PARK7 Protein/nucleic acid deglycase DJ-1 in Gallus gallus

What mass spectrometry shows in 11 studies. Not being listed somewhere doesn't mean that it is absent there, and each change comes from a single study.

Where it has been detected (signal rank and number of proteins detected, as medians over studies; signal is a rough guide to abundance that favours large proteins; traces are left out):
- liver — no. 160 of 3300 (2 studies, 140 to 190)
- breast muscle — no. 100 of 400 (1 study)
- skeletal muscle — no. 170 of 1000 (1 study)
- embryonic fibroblasts — no. 280 of 2300 (1 study)
- brain — no. 490 of 6300 (1 study)
- midbrain — no. 520 of 5800 (1 study)
- DT40 cells — no. 610 of 5100 (2 studies, 560 to 660)
- bursa of Fabricius (Gallus gallus with Reticuloendotheliosis virus) — no. 920 of 5600 (1 study)
- DF-1 cells (Gallus gallus with Infectious bursal disease virus) — no. 1100 of 2900 (1 study)
- DF-1 cells — no. 1300 of 2800 (1 study)

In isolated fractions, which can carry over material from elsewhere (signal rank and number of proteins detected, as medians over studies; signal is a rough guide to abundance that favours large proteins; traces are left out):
- pectoralis major muscle, sarcoplasmic reticulum — no. 120 of 1700 (1 study)
- DT40 cells, chromatin — no. 1400 of 5700 (1 study)